**Anionic metabolite changes during adipocyte differentiation of mouse 3T3-L1 cells**

Mouse 3T3-L1 preadipocytes carrying a control siRNA were compared before and 7 days after adipogenic induction with IBMX, dexamethasone and insulin (MDI). Over this period the fibroblast-like cells convert into lipid-laden adipocytes that rely on glycolysis, NADPH production and de novo fatty acid and triglyceride synthesis.

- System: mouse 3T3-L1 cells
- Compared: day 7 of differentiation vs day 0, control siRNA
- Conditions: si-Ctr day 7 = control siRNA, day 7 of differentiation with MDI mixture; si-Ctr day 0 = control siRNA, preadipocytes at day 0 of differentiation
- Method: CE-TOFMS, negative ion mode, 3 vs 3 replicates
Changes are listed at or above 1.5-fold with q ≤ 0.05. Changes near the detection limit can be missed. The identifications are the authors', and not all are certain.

Of 92 compounds tested, 44 were higher and 23 lower in “si-Ctr day 7” than in “si-Ctr day 0”.

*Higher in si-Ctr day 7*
6-Phosphogluconic acid: 46x, 3/3 agree; Pantothenic acid: 21x, 3/3 agree; CoA: 20x, 3/3 agree; Glycerol 3-phosphate: 17x, 3/3 agree; Sedoheptulose 7-phosphate: 8x, 3/3 agree; Fumaric acid: 7.2x, 3/3 agree; Acetyl-CoA: 7.1x, 3/3 agree; Glucose 6-phosphate: 6.2x, 3/3 agree; Citramalic acid: 5.5x, 3/3 agree; Pyruvic acid: 5.5x, 3/3 agree; 3-Hydroxybutyric acid: 5.3x, 3/3 agree; Malic acid: 4.6x, 3/3 agree; Threonic acid: 4.2x, 3/3 agree; 3-Hydroxy-3-methylglutaric acid: 3.6x, 3/3 agree; 2-Phosphoglyceric acid: 3.5x, 3/3 agree; N-Acetyl-beta-alanine: 3.5x, 3/3 agree; Fructose 6-phosphate: 3.4x, 3/3 agree; 3-Phosphoglyceric acid: 3.2x, 3/3 agree; Lactic acid: 3.2x, 3/3 agree.
N-Acetylglucosamine 1-phosphate: 3.1x, 3/3 agree; 2-Hydroxyglutaric acid: 3x, 3/3 agree; Phosphoenolpyruvic acid: 2.9x, 3/3 agree; Isocitric acid: 2.9x, 3/3 agree; Carbamoylaspartic acid: 2.8x, 3/3 agree; Citric acid: 2.8x, 3/3 agree; NAD+: 2.6x, 3/3 agree; NADH: 2.6x, 3/3 agree; 2-Oxoisovaleric acid: 2.6x, 3/3 agree; UMP: 2.6x, 3/3 agree; 4-Methyl-2-oxopentanoic acid: 2.6x, 3/3 agree; cis-Aconitic acid: 2.2x, 3/3 agree; NADP+: 2.2x, 3/3 agree; N-Acetylmethionine: 2.1x, 3/3 agree; UDP: 2.1x, 3/3 agree; GMP: 2x, 3/3 agree; UDP-N-acetylglucosamine: 1.9x, 3/3 agree; AMP: 1.9x, 3/3 agree; 5-Oxoproline: 1.7x, 3/3 agree.
GDP-mannose: 1.6x, 3/3 agree; 2-Oxoglutaric acid: 1.5x, 3/3 agree; FAD: 1.5x, 3/3 agree.

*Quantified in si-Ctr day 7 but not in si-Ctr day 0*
PRPP: 3/3 replicates; Glucaric acid: 3/3 replicates; Malonyl-CoA: 3/3 replicates.

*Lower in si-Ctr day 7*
O-Phosphoserine: 4.9x, 3/3 agree; N-Acetylaspartic acid: 3.6x, 3/3 agree; Dihydroxyacetone phosphate: 3.6x, 3/3 agree; Octanoic acid: 3.2x, 3/3 agree; Glyceric acid: 3.1x, 3/3 agree; Azelaic acid: 3.1x, 3/3 agree; Lauric acid: 2.8x, 3/3 agree; Sebacic acid: 2.6x, 3/3 agree; Decanoic acid: 2.5x, 3/3 agree; Glyceraldehyde 3-phosphate: 2.4x, 2/2 agree; Levulinic acid: 2.3x, 3/3 agree; 3-Phenylpropionic acid: 2.3x, 3/3 agree; Nonanoic acid: 2.3x, 3/3 agree; 4-Acetylbutyric acid: 2.2x, 3/3 agree; Phosphoethanolamine: 2.2x, 3/3 agree; CDP-choline: 2.1x, 3/3 agree; Glycolic acid: 2x, 3/3 agree; XMP: 2x, 3/3 agree; Fructose 1,6-bisphosphate: 1.8x, 3/3 agree; IMP: 1.8x, 3/3 agree; GDP: 1.7x, 3/3 agree.
CTP: 1.6x, 3/3 agree; Adipic acid: 1.6x, 3/3 agree.

The strongest increase is in 6-phosphogluconic acid of the pentose phosphate pathway, which supplies NADPH for lipogenesis, followed by pantothenic acid, CoA and glycerol 3-phosphate, the backbone of triglycerides. Sedoheptulose 7-phosphate and acetyl-CoA also increase. Glycolytic and TCA intermediates such as pyruvate, lactate, fumarate and malate also rise, whereas several medium-chain fatty acids fall.